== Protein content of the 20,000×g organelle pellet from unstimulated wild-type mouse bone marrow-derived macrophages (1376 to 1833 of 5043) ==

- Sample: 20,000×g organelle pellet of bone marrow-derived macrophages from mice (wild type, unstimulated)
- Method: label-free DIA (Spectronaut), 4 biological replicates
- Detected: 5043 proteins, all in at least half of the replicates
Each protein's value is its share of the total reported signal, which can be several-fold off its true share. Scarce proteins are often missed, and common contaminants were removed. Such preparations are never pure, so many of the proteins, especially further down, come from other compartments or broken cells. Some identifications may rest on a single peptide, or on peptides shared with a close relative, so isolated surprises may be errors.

1376. Psmc3: 100 ppm, usual location: cytoplasm and nucleus
1377. Hspa14: 100 ppm, usual location: cytoplasm and cytosol
1378. Farsa: 100 ppm, usual location: cytoplasm
1379. Acsl1: 100 ppm, usual location: mitochondrion and peroxisome
1380. Pip4k2b: 100 ppm, usual location: endoplasmic reticulum and cell membrane
1381. Myo9b: 100 ppm, usual location: cytoplasm and cell cortex
1382. Itga4: 100 ppm, usual location: membrane
1383. Chmp6: 100 ppm, usual location: endomembrane system and endosome membrane
1384. Oas1a: 100 ppm, usual location: cytoplasm and mitochondrion
1385. Ppp3ca: 100 ppm, usual location: cytoplasm and cell membrane
1386. Prkag1: 100 ppm
1387. Appl1: 100 ppm, usual location: early endosome membrane and nucleus
1388. Tsc2: 100 ppm, usual location: lysosome and cytoplasm
1389. Nfkb2: 100 ppm, usual location: nucleus and cytoplasm
1390. Lig1: 100 ppm, usual location: nucleus
1391. Tep1: 100 ppm, usual location: nucleus and chromosome
1392. Npm3: 100 ppm, usual location: nucleus and nucleolus
1393. Ap1s2: 100 ppm, usual location: Golgi and cytoplasmic vesicle membrane
1394. Lamtor4: 100 ppm, usual location: lysosome
1395. Pik3r1: 100 ppm
1396. Lman2: 100 ppm, usual location: Golgi
1397. Usp25: 100 ppm, usual location: cytoplasm and nucleus
1398. Npc2: 100 ppm, usual location: secreted and endoplasmic reticulum
1399. Edc4: 100 ppm, usual location: cytoplasm and p-body
1400. Ebp: 100 ppm, usual location: endoplasmic reticulum and nucleus
1401. Evl: 100 ppm, usual location: cytoplasm and cytoskeleton
1402. Ankfy1: 100 ppm, usual location: cytoplasm and endosome membrane
1403. Pik3c3: 100 ppm, usual location: midbody and late endosome
1404. Rgs14: 100 ppm, usual location: nucleus and pml body
1405. Rheb: 100 ppm, usual location: endomembrane system and lysosome
1406. Ube2i: 100 ppm, usual location: nucleus and cytoplasm
1407. Bicd2: 100 ppm, usual location: Golgi and cytoplasm
1408. Psen1: 100 ppm, usual location: endoplasmic reticulum and Golgi
1409. Emilin1: 100 ppm, usual location: secreted and extracellular space
1410. Klc1: 100 ppm, usual location: cell projection and growth cone
1411. Eif3m: 100 ppm, usual location: cytoplasm
1412. Rpf2: 100 ppm, usual location: nucleus and nucleolus
1413. Tmed10: 100 ppm, usual location: endoplasmic reticulum and Golgi
1414. Prkcb: 100 ppm, usual location: cytoplasm and nucleus
1415. Tpd52: 100 ppm
1416. Zpr1: 100 ppm, usual location: nucleus and cytoplasm
1417. Nomo1: 100 ppm, usual location: endoplasmic reticulum
1418. Xdh: 100 ppm, usual location: cytoplasm and peroxisome
1419. Mlec: 100 ppm, usual location: endoplasmic reticulum
1420. Add3: 100 ppm, usual location: cytoplasm and cytoskeleton
1421. Arhgap30: 99 ppm, usual location: cytoplasmic vesicle
1422. Luc7l2: 99 ppm, usual location: nucleus and nucleoplasm
1423. Rer1: 99 ppm, usual location: Golgi
1424. Ccdc6: 99 ppm, usual location: cytoplasm and cytoskeleton
1425. Adsl: 99 ppm
1426. Otud6b: 99 ppm
1427. Arl8b: 98 ppm, usual location: late endosome membrane and lysosome
1428. Ap3d1: 98 ppm, usual location: cytoplasm and Golgi
1429. Brox: 98 ppm, usual location: nucleus
1430. Pdlim2: 98 ppm, usual location: cytoplasm and cytoskeleton
1431. Dop1b: 98 ppm, usual location: early endosome membrane and Golgi
1432. Eif4g2: 98 ppm
1433. Cd200r1: 98 ppm, usual location: cell membrane
1434. Ppp1r7: 98 ppm, usual location: nucleus
1435. Milr1: 98 ppm, usual location: cell membrane and secreted
1436. Ppme1: 98 ppm
1437. Ccdc88b: 98 ppm, usual location: membrane and cytoplasm
1438. Slc43a2: 98 ppm, usual location: cell membrane and basolateral cell membrane
1439. Scrib: 98 ppm, usual location: cell membrane and cell junction
1440. Raf1: 98 ppm, usual location: cytoplasm and cell membrane
1441. Ogdh: 98 ppm, usual location: mitochondrion and nucleus
1442. Ncaph: 98 ppm, usual location: nucleus and cytoplasm
1443. Dnajc9: 98 ppm, usual location: nucleus and cytoplasm
1444. Scpep1: 97 ppm, usual location: secreted
1445. Srp68: 97 ppm, usual location: cytoplasm and nucleus
1446. Capn5: 97 ppm
1447. Tbc1d17: 97 ppm, usual location: cytoplasmic vesicle and autophagosome
1448. Arhgap26: 97 ppm, usual location: cell junction and focal adhesion
1449. Ehbp1l1: 97 ppm, usual location: endosome and recycling endosome
1450. Psmb3: 97 ppm, usual location: cytoplasm and nucleus
1451. Lpcat2: 97 ppm, usual location: endoplasmic reticulum and Golgi
1452. Pilra: 97 ppm, usual location: membrane
1453. Cltb: 96 ppm, usual location: cytoplasmic vesicle membrane and membrane
1454. Lrrc47: 96 ppm
1455. Nfatc2: 96 ppm, usual location: cytoplasm and nucleus
1456. Htatip2: 96 ppm, usual location: cytoplasm
1457. Prmt5: 96 ppm, usual location: cytoplasm and nucleus
1458. Eif3j2: 96 ppm, usual location: cytoplasm
1459. Themis2: 96 ppm, usual location: nucleus and cytoplasm
1460. Cyb5b: 96 ppm, usual location: mitochondrion
1461. Timm50: 96 ppm, usual location: mitochondrion
1462. Hgsnat: 96 ppm, usual location: lysosome
1463. Gak: 96 ppm, usual location: cytoplasm and perinuclear region
1464. Prex1: 96 ppm, usual location: cytoplasm and cytosol
1465. Rabgap1: 96 ppm, usual location: cytoplasm and cytosol
1466. Inppl1: 96 ppm, usual location: cytoplasm and cytosol
1467. Tmx1: 96 ppm, usual location: endoplasmic reticulum and mitochondrion
1468. Cdk6: 95 ppm, usual location: cytoplasm and nucleus
1469. Stat3: 95 ppm, usual location: cytoplasm and nucleus
1470. Myd88: 95 ppm, usual location: cytoplasm and nucleus
1471. Clint1: 95 ppm, usual location: cytoplasm and perinuclear region
1472. Pag1: 95 ppm, usual location: cell membrane
1473. Vti1b: 95 ppm, usual location: early endosome membrane and late endosome membrane
1474. Tfe3: 95 ppm, usual location: cytoplasm and cytosol
1475. Atp6v1d: 95 ppm, usual location: membrane and cytoplasmic vesicle
1476. Plscr1: 95 ppm, usual location: cell membrane and nucleus
1477. Commd3: 95 ppm, usual location: cytoplasm and nucleus
1478. Sfpq: 94 ppm, usual location: nucleus and cytoplasm
1479. Nudt5: 94 ppm, usual location: nucleus
1480. Edf1: 94 ppm, usual location: cytoplasm and nucleus
1481. Synj1: 94 ppm, usual location: cytoplasm and perinuclear region
1482. Kcmf1: 94 ppm, usual location: cytoplasm and late endosome
1483. Def6: 93 ppm, usual location: cytoplasm and cell membrane
1484. Ormdl3: 93 ppm, usual location: endoplasmic reticulum
1485. Tmed5: 93 ppm, usual location: endoplasmic reticulum and Golgi
1486. Zw10: 93 ppm, usual location: cytoplasm and endoplasmic reticulum
1487. Asap1: 93 ppm, usual location: cytoplasm and membrane
1488. Arl1: 93 ppm, usual location: Golgi and membrane
1489. Tram1: 93 ppm, usual location: endoplasmic reticulum
1490. Prpf8: 93 ppm, usual location: nucleus
1491. Akr1b7: 93 ppm, usual location: cytoplasm
1492. Ccdc22: 93 ppm, usual location: endosome and cytoplasm
1493. Dnttip2: 93 ppm, usual location: nucleus and nucleolus
1494. Psmd7: 93 ppm
1495. Stat5b: 93 ppm, usual location: cytoplasm and nucleus
1496. Isoc1: 92 ppm
1497. Daglb: 92 ppm, usual location: cell membrane
1498. Asph: 92 ppm, usual location: endoplasmic reticulum and sarcoplasmic reticulum membrane
1499. Rpa1: 92 ppm, usual location: nucleus and pml body
1500. Txndc9: 92 ppm, usual location: cytoplasm and nucleus
1501. Dlat: 92 ppm, usual location: mitochondrion
1502. Copg1: 91 ppm, usual location: cytoplasm and cytosol
1503. Dgkz: 91 ppm, usual location: nucleus and cytoplasm
1504. Aimp1: 91 ppm, usual location: nucleus and cytoplasm
1505. Nubp2: 91 ppm, usual location: nucleus and cytoplasm
1506. Mospd2: 91 ppm, usual location: endoplasmic reticulum
1507. Pfdn2: 91 ppm, usual location: nucleus and cytoplasm
1508. Sema4d: 90 ppm, usual location: cell membrane
1509. Tyms: 90 ppm, usual location: nucleus and cytoplasm
1510. Lbr: 90 ppm, usual location: nucleus and cytoplasm
1511. Isg15: 90 ppm, usual location: cytoplasm and secreted
1512. Sh3bp1: 90 ppm, usual location: cell projection and cell junction
1513. Ciao1: 90 ppm, usual location: cytoplasm
1514. Ptpn7: 89 ppm, usual location: cytoplasm and cytoskeleton
1515. Arhgap27: 89 ppm, usual location: cytoplasm and membrane
1516. Gmppb: 89 ppm, usual location: cytoplasm
1517. Bst2: 89 ppm, usual location: Golgi and cell membrane
1518. Rab3gap2: 89 ppm, usual location: cytoplasm and endoplasmic reticulum
1519. Pip5k1c: 89 ppm, usual location: cell membrane and endomembrane system
1520. Manba: 89 ppm, usual location: lysosome
1521. Vps33a: 89 ppm, usual location: cytoplasmic vesicle and late endosome membrane
1522. Herc2: 89 ppm, usual location: cytoplasm and cytoskeleton
1523. As3mt: 89 ppm, usual location: cytoplasm and cytosol
1524. Babam2: 89 ppm, usual location: cytoplasm and nucleus
1525. Dennd4c: 89 ppm, usual location: cytoplasmic vesicle membrane and cell membrane
1526. Scamp3: 89 ppm, usual location: membrane
1527. Heatr3: 88 ppm
1528. Prkab1: 88 ppm
1529. Lat2: 88 ppm, usual location: cell membrane
1530. Umps: 88 ppm
1531. Dip2b: 88 ppm, usual location: cell projection and dendrite
1532. Arih1: 88 ppm, usual location: cytoplasm and nucleus
1533. Stim1: 88 ppm, usual location: cell membrane and endoplasmic reticulum
1534. Prep: 88 ppm, usual location: cytoplasm
1535. Vps25: 88 ppm, usual location: cytoplasm and endosome membrane
1536. Glul: 88 ppm, usual location: cytoplasm and cytosol
1537. Adam15: 88 ppm, usual location: endomembrane system and cell junction
1538. Gne: 88 ppm, usual location: cytoplasm and cytosol
1539. Dock1: 88 ppm, usual location: cytoplasm and membrane
1540. Cyc1: 87 ppm, usual location: mitochondrion
1541. Calu: 87 ppm, usual location: endoplasmic reticulum and Golgi
1542. Eif2ak2: 87 ppm, usual location: cytoplasm and nucleus
1543. Pura: 87 ppm, usual location: nucleus
1544. Ppid: 87 ppm, usual location: cytoplasm and nucleus
1545. Nmi: 87 ppm, usual location: cytoplasm and nucleus
1546. Hk1: 87 ppm, usual location: mitochondrion and cytoplasm
1547. Arrb1: 87 ppm, usual location: cytoplasm and nucleus
1548. Nedd4l: 87 ppm, usual location: cytoplasm and Golgi
1549. Metap2: 87 ppm, usual location: cytoplasm
1550. Sphk2: 87 ppm, usual location: lysosome and cytoplasm
1551. Trim47: 87 ppm, usual location: cytoplasm and nucleus
1552. Pid1: 87 ppm, usual location: cytoplasm
1553. P10404 – MLV-related proviral Env polyprotein: 87 ppm, usual location: virion membrane and cell membrane
1554. Cox7a2: 87 ppm, usual location: mitochondrion
1555. Denr: 87 ppm, usual location: cytoplasm
1556. Cul1: 86 ppm
1557. Supt4h1a/Supt4h1b: 86 ppm, usual location: nucleus
1558. Tbca: 86 ppm, usual location: cytoplasm and cytoskeleton
1559. Araf: 86 ppm
1560. Gltp: 86 ppm, usual location: cytoplasm
1561. Csnk1a1: 86 ppm, usual location: cytoplasm and cytoskeleton
1562. Vps36: 86 ppm, usual location: cytoplasm and endosome
1563. Slc7a1: 86 ppm, usual location: cell membrane
1564. Dag1: 85 ppm, usual location: secreted and extracellular space
1565. Cops2: 85 ppm, usual location: cytoplasm and nucleus
1566. RTRAF: 85 ppm, usual location: nucleus and cytoplasm
1567. Creg1: 85 ppm, usual location: secreted
1568. Etfa: 85 ppm, usual location: mitochondrion
1569. Emilin2: 85 ppm, usual location: secreted and extracellular space
1570. Parp4: 85 ppm, usual location: cytoplasm and nucleus
1571. Vma22: 85 ppm, usual location: endosome and lysosome
1572. Adh5: 85 ppm, usual location: cytoplasm
1573. Snrpb/Snrpn: 85 ppm, usual location: cytoplasm and cytosol
1574. Drg1: 85 ppm, usual location: nucleus and cytoplasm
1575. Arl6ip5: 85 ppm, usual location: endoplasmic reticulum and cell membrane
1576. Ap3m1: 85 ppm, usual location: Golgi and cytoplasmic vesicle membrane
1577. Myo18a: 85 ppm, usual location: Golgi and cytoplasm
1578. Chmp3: 85 ppm, usual location: cytoplasm and cytosol
1579. Stx2: 85 ppm, usual location: membrane
1580. Usp9x: 84 ppm, usual location: cytoplasm and cytosol
1581. Cdc42se1: 84 ppm, usual location: cytoplasm and cytoskeleton
1582. Ripor1: 84 ppm, usual location: cytoplasm and Golgi
1583. Rragc: 84 ppm, usual location: cytoplasm and nucleus
1584. Ppm1a: 84 ppm, usual location: nucleus and cytoplasm
1585. Ap1g2: 84 ppm, usual location: Golgi and cytoplasmic vesicle membrane
1586. Golga7: 84 ppm, usual location: Golgi
1587. Dhrs1: 83 ppm, usual location: endoplasmic reticulum
1588. Gbp3: 83 ppm, usual location: cytoplasm and perinuclear region
1589. Tyk2: 83 ppm
1590. Folr2: 83 ppm, usual location: cell membrane
1591. Slc4a2: 83 ppm, usual location: apical cell membrane and basolateral cell membrane
1592. Dock7: 83 ppm, usual location: cell projection and axon
1593. Yars1: 83 ppm, usual location: cytoplasm and nucleus
1594. Mark2: 83 ppm, usual location: cell membrane and lateral cell membrane
1595. Atp5pd: 83 ppm, usual location: mitochondrion
1596. Tomm22: 83 ppm, usual location: mitochondrion
1597. Stk38l: 83 ppm, usual location: cytoplasm and cytoskeleton
1598. Uqcrc1: 83 ppm, usual location: mitochondrion
1599. Snrpe: 83 ppm, usual location: cytoplasm and cytosol
1600. Ptp4a2: 82 ppm, usual location: cell membrane and early endosome
1601. Rab3d: 82 ppm, usual location: cell membrane
1602. Gas7: 82 ppm, usual location: cytoplasm
1603. Rwdd1: 82 ppm
1604. Isyna1: 82 ppm, usual location: cytoplasm
1605. Cast: 82 ppm
1606. Endod1: 82 ppm, usual location: secreted
1607. Clec4e: 82 ppm, usual location: cell membrane and cell projection
1608. Irf3: 82 ppm, usual location: cytoplasm and nucleus
1609. Tapbp: 82 ppm, usual location: endoplasmic reticulum
1610. Sh3kbp1: 81 ppm, usual location: cytoplasm and cytoskeleton
1611. Trappc10: 81 ppm, usual location: Golgi
1612. Agfg1: 81 ppm, usual location: nucleus and cytoplasmic vesicle
1613. Cmpk2: 81 ppm, usual location: mitochondrion
1614. Cd72: 81 ppm, usual location: membrane
1615. C3ar1: 81 ppm, usual location: cell membrane
1616. Dolpp1: 81 ppm, usual location: endoplasmic reticulum
1617. Brcc3: 81 ppm, usual location: nucleus and cytoplasm
1618. Ptpn23: 81 ppm, usual location: nucleus and cytoplasm
1619. Mtpn: 81 ppm, usual location: cytoplasm and nucleus
1620. Angptl2: 81 ppm, usual location: secreted
1621. Ptpn12: 81 ppm, usual location: cytoplasm and cell junction
1622. Tspan14: 81 ppm, usual location: cell membrane
1623. Cd99: 81 ppm, usual location: membrane
1624. Mcl1: 80 ppm, usual location: membrane and cytoplasm
1625. Aifm2: 80 ppm, usual location: lipid droplet and cell membrane
1626. Psat1: 80 ppm
1627. Khdrbs1: 80 ppm, usual location: nucleus and cytoplasm
1628. Clec4a: 80 ppm, usual location: cell membrane
1629. Sae1: 80 ppm, usual location: nucleus
1630. Sars1: 80 ppm, usual location: cytoplasm and nucleus
1631. Nadk: 80 ppm
1632. Akr1b8: 80 ppm, usual location: cytoplasm
1633. Pycr3: 80 ppm, usual location: cytoplasm
1634. Erlin1: 80 ppm, usual location: endoplasmic reticulum
1635. Asf1b: 80 ppm, usual location: nucleus and cytoplasm
1636. Dlg1: 80 ppm, usual location: cell membrane and basolateral cell membrane
1637. Ruvbl2: 79 ppm, usual location: nucleus and nucleoplasm
1638. Trip13: 79 ppm
1639. Slc16a10: 79 ppm, usual location: cell membrane and basolateral cell membrane
1640. Tmem123: 79 ppm, usual location: membrane
1641. Tbk1: 79 ppm, usual location: cytoplasm
1642. Ppp1r9b: 79 ppm, usual location: cytoplasm and cytoskeleton
1643. Cdk14: 79 ppm, usual location: cell membrane and cytoplasm
1644. Arhgef17: 79 ppm
1645. Psmd9: 79 ppm
1646. P2rx7: 79 ppm, usual location: cell membrane
1647. Wsb2: 79 ppm
1648. Luzp1: 79 ppm, usual location: cytoplasm and cytoskeleton
1649. Rnd3: 79 ppm, usual location: Golgi
1650. Lrrfip2: 79 ppm
1651. Psmb5: 79 ppm, usual location: cytoplasm and nucleus
1652. Stub1: 78 ppm, usual location: cytoplasm and nucleus
1653. Ampd3: 78 ppm
1654. Zmpste24: 78 ppm, usual location: endoplasmic reticulum and nucleus
1655. Pcmt1: 78 ppm, usual location: cytoplasm and cytosol
1656. Pik3cg: 78 ppm, usual location: cytoplasm and cell membrane
1657. Mink1: 78 ppm, usual location: cytoplasm and postsynaptic density
1658. Lrrc40: 78 ppm
1659. Ist1: 78 ppm, usual location: cytoplasmic vesicle and cytoplasm
1660. Snrpd2: 78 ppm, usual location: cytoplasm and cytosol
1661. Plaa: 78 ppm, usual location: nucleus and cytoplasm
1662. Cnnm3: 78 ppm, usual location: cell membrane
1663. Mtmr6: 78 ppm, usual location: cytoplasm and endoplasmic reticulum
1664. Ifngr1: 78 ppm, usual location: cell membrane
1665. Wnk1: 78 ppm, usual location: cytoplasm and nucleus
1666. Map1lc3b: 77 ppm, usual location: cytoplasmic vesicle and autophagosome membrane
1667. Hps6: 77 ppm, usual location: microsome membrane and cytoplasm
1668. Slc25a24: 77 ppm, usual location: mitochondrion
1669. Fech: 77 ppm, usual location: mitochondrion
1670. Gga1: 77 ppm, usual location: Golgi and endosome membrane
1671. Naa25: 77 ppm, usual location: cytoplasm
1672. Cul5: 77 ppm, usual location: nucleus
1673. Got1: 77 ppm, usual location: cytoplasm
1674. Cd300ld3: 77 ppm, usual location: cell membrane and early endosome
1675. Srprb: 77 ppm, usual location: endoplasmic reticulum
1676. Gsk3a: 77 ppm
1677. Pycard: 77 ppm, usual location: cytoplasm and inflammasome
1678. Slc35f6: 77 ppm, usual location: mitochondrion and lysosome
1679. Scarb1: 77 ppm, usual location: cell membrane and membrane
1680. Clasp2: 77 ppm, usual location: cytoplasm and cytoskeleton
1681. Rasal3: 76 ppm, usual location: cytoplasm and cell cortex
1682. Stat2: 76 ppm, usual location: cytoplasm and nucleus
1683. Snx8: 76 ppm, usual location: early endosome membrane
1684. Uqcrc2: 76 ppm, usual location: mitochondrion
1685. Arpin: 76 ppm, usual location: cell projection and lamellipodium
1686. Cuedc2: 76 ppm, usual location: cytoplasm and nucleus
1687. Scaf4: 76 ppm, usual location: nucleus
1688. Nek9: 76 ppm, usual location: cytoplasm and nucleus
1689. Ctnna1: 76 ppm, usual location: cytoplasm and cytoskeleton
1690. Cd180: 76 ppm, usual location: cell membrane
1691. Arhgef10l: 76 ppm, usual location: cytoplasm
1692. Acox3: 76 ppm, usual location: peroxisome
1693. Blmh: 76 ppm, usual location: cytoplasm and cytoplasmic granule
1694. Hsph1: 76 ppm, usual location: cytoplasm and nucleus
1695. Wdfy2: 76 ppm, usual location: endosome and early endosome
1696. Srsf7: 75 ppm, usual location: nucleus and cytoplasm
1697. Gsdme: 75 ppm, usual location: cell membrane and cytoplasm
1698. Atp5pf: 75 ppm, usual location: mitochondrion
1699. Psmg2: 75 ppm, usual location: nucleus
1700. Qki: 75 ppm, usual location: cytoplasm and nucleus
1701. Rab9a: 75 ppm, usual location: cell membrane and endoplasmic reticulum
1702. Smg9: 75 ppm
1703. Cope: 75 ppm, usual location: cytoplasm and Golgi
1704. Dennd4b: 75 ppm, usual location: Golgi
1705. Lipe: 75 ppm, usual location: cell membrane and membrane
1706. Far1: 75 ppm, usual location: peroxisome
1707. Cycs: 75 ppm, usual location: mitochondrion
1708. Tollip: 75 ppm, usual location: cytoplasm and endosome
1709. Glipr1: 75 ppm, usual location: membrane
1710. Zc3hav1: 75 ppm, usual location: cytoplasm and nucleus
1711. Snx30: 75 ppm, usual location: early endosome membrane
1712. Alg8: 75 ppm, usual location: endoplasmic reticulum
1713. Lta4h: 75 ppm, usual location: cytoplasm
1714. Acaa2: 75 ppm, usual location: mitochondrion
1715. Snap47: 75 ppm, usual location: endomembrane system and cytoplasm
1716. Icam2: 75 ppm, usual location: membrane and cell projection
1717. Ahcyl1: 75 ppm, usual location: endoplasmic reticulum and cytoplasm
1718. Cdc42bpb: 75 ppm, usual location: cytoplasm and cell membrane
1719. Cisd2: 75 ppm, usual location: endoplasmic reticulum and mitochondrion
1720. Spag9: 74 ppm, usual location: cytoplasm and perinuclear region
1721. Tgfbrap1: 74 ppm, usual location: cytoplasm and early endosome
1722. Igbp1: 74 ppm, usual location: cytoplasm
1723. Bcap31: 74 ppm, usual location: endoplasmic reticulum
1724. Ampd2: 74 ppm
1725. Jpt2: 74 ppm, usual location: cytoplasm and nucleus
1726. Cdkn1a: 74 ppm, usual location: cytoplasm and nucleus
1727. Clns1a: 74 ppm, usual location: cytoplasm and cytosol
1728. Get4: 74 ppm, usual location: cytoplasm and cytosol
1729. Srp54: 74 ppm, usual location: nucleus and cytoplasm
1730. Tma7: 74 ppm
1731. Tnfaip8l2: 73 ppm, usual location: cytoplasm and nucleus
1732. Srm: 73 ppm
1733. Diaph2: 73 ppm
1734. Gpaa1: 73 ppm, usual location: endoplasmic reticulum
1735. Bzw2: 73 ppm, usual location: cytoplasm
1736. Emp3: 73 ppm, usual location: membrane
1737. Flot1: 73 ppm, usual location: cell membrane and endosome
1738. Cdv3: 73 ppm, usual location: cytoplasm
1739. Stx11: 73 ppm, usual location: membrane and Golgi
1740. Tnpo3: 73 ppm, usual location: nucleus and cytoplasm
1741. Lmf2: 73 ppm, usual location: endoplasmic reticulum
1742. Gtf2a1: 73 ppm, usual location: nucleus
1743. U2af2: 72 ppm, usual location: nucleus
1744. Appl2: 72 ppm, usual location: early endosome membrane and nucleus
1745. Gnb4: 72 ppm
1746. Fkbp15: 72 ppm, usual location: cytoplasm and cell projection
1747. Man2b1: 72 ppm, usual location: lysosome
1748. Acadm: 72 ppm, usual location: mitochondrion
1749. Fxr2: 72 ppm, usual location: cytoplasm and cytoplasmic ribonucleoprotein granule
1750. Gns: 72 ppm, usual location: lysosome
1751. Ythdf3: 72 ppm, usual location: cytoplasm and cytosol
1752. Immt: 72 ppm, usual location: mitochondrion
1753. Setd3: 72 ppm, usual location: cytoplasm and nucleus
1754. Sec23ip: 72 ppm, usual location: cytoplasmic vesicle and copii-coated vesicle membrane
1755. Itch: 72 ppm, usual location: cell membrane and cytoplasm
1756. Acp1: 72 ppm, usual location: cytoplasm
1757. Dock5: 72 ppm, usual location: cytoplasm and cell membrane
1758. Lrrc57: 72 ppm, usual location: membrane
1759. Hk2: 72 ppm, usual location: mitochondrion and cytoplasm
1760. Hspa4l: 72 ppm, usual location: cytoplasm and nucleus
1761. Hnrnpl: 72 ppm, usual location: nucleus and nucleoplasm
1762. Adcy7: 72 ppm, usual location: membrane
1763. Rbm39: 72 ppm, usual location: nucleus
1764. Wbp2: 72 ppm, usual location: cytoplasm and nucleus
1765. Smap2: 71 ppm, usual location: cytoplasm
1766. Vcpip1: 71 ppm, usual location: nucleus and cytoplasm
1767. Cdc27: 71 ppm, usual location: nucleus and cytoplasm
1768. Ptpn18: 71 ppm, usual location: nucleus and cytoplasm
1769. Commd10: 71 ppm, usual location: cytoplasm and nucleus
1770. Alox5: 71 ppm, usual location: cytoplasm and nucleus
1771. Acaca: 71 ppm, usual location: cytoplasm and cytosol
1772. Chp1: 71 ppm, usual location: nucleus and cytoplasm
1773. Eif2b4: 71 ppm, usual location: cytoplasm and cytosol
1774. Sec22b: 71 ppm, usual location: endoplasmic reticulum and Golgi
1775. Mob4: 71 ppm, usual location: cytoplasm and perinuclear region
1776. Lpp: 71 ppm, usual location: nucleus and cytoplasm
1777. Raet1d: 71 ppm, usual location: cell membrane
1778. Tmem167a: 71 ppm, usual location: Golgi
1779. Lgmn: 70 ppm, usual location: lysosome
1780. Q8K207 – Uncharacterized protein C1orf21 homolog: 70 ppm
1781. Hmox2: 70 ppm, usual location: microsome membrane and endoplasmic reticulum
1782. Gars1: 70 ppm, usual location: cytoplasm and mitochondrion
1783. Lap3: 70 ppm, usual location: cytoplasm
1784. Dld: 70 ppm, usual location: mitochondrion and nucleus
1785. Arhgef39: 70 ppm, usual location: cell membrane
1786. Gpd2: 70 ppm, usual location: mitochondrion
1787. Ubqln2: 70 ppm, usual location: cytoplasm and nucleus
1788. Sec31a: 70 ppm, usual location: cytoplasm and cytoplasmic vesicle
1789. Snx27: 70 ppm, usual location: early endosome membrane and cytoplasm
1790. Bcl2l1: 70 ppm, usual location: mitochondrion and nucleus
1791. Plin2: 70 ppm, usual location: membrane and lipid droplet
1792. Xpo6: 69 ppm, usual location: nucleus and cytoplasm
1793. Sacm1l: 69 ppm, usual location: endoplasmic reticulum and Golgi
1794. Bub1b: 69 ppm, usual location: cytoplasm and nucleus
1795. Txndc12: 69 ppm, usual location: endoplasmic reticulum
1796. Ndufs5: 69 ppm, usual location: mitochondrion
1797. Sucla2: 69 ppm, usual location: mitochondrion
1798. Scamp2: 69 ppm, usual location: Golgi and recycling endosome membrane
1799. Cd82: 69 ppm, usual location: cell membrane and cytoplasmic vesicle
1800. Anp32b: 69 ppm, usual location: nucleus
1801. Commd1: 69 ppm, usual location: nucleus and cytoplasm
1802. Rps29: 69 ppm, usual location: cytoplasm and cytosol
1803. Napsa: 69 ppm, usual location: secreted
1804. Lsm3: 69 ppm, usual location: nucleus
1805. Tial1: 69 ppm, usual location: nucleus and cytoplasm
1806. Impa1: 69 ppm, usual location: cytoplasm
1807. Prps1: 69 ppm
1808. Tlr13: 68 ppm, usual location: endosome membrane
1809. Usp47: 68 ppm, usual location: cytoplasm
1810. Eya3: 68 ppm, usual location: cytoplasm and nucleus
1811. Fxr1: 68 ppm, usual location: cytoplasm and cytoplasmic ribonucleoprotein granule
1812. Ttc12: 68 ppm, usual location: cytoplasm
1813. Cip2a: 68 ppm, usual location: cytoplasm and chromosome
1814. Renbp: 68 ppm
1815. Gba1: 68 ppm, usual location: lysosome
1816. Stxbp5: 68 ppm, usual location: cytoplasm and cell membrane
1817. Nars1: 68 ppm, usual location: cytoplasm
1818. Tor1aip1: 68 ppm, usual location: nucleus
1819. Kntc1: 68 ppm, usual location: cytoplasm and nucleus
1820. Ppp2r5c: 68 ppm, usual location: nucleus and chromosome
1821. Stx12: 68 ppm, usual location: endosome membrane and Golgi
1822. Zc3h15: 67 ppm, usual location: cytoplasm and nucleus
1823. Cops7a: 67 ppm, usual location: cytoplasm and nucleus
1824. Ddi2: 67 ppm, usual location: cytoplasm and cytosol
1825. Pmpcb: 67 ppm, usual location: mitochondrion
1826. Lsm14a: 67 ppm, usual location: cytoplasm and p-body
1827. Rpa2: 67 ppm, usual location: nucleus and pml body
1828. Irak4: 67 ppm, usual location: cytoplasm
1829. Alyref: 67 ppm, usual location: nucleus and cytoplasm
1830. Ahcy: 67 ppm, usual location: cytoplasm and melanosome
1831. Srsf1: 67 ppm, usual location: cytoplasm and nucleus
1832. Ins1: 67 ppm, usual location: secreted
1833. Vps51: 67 ppm, usual location: Golgi and recycling endosome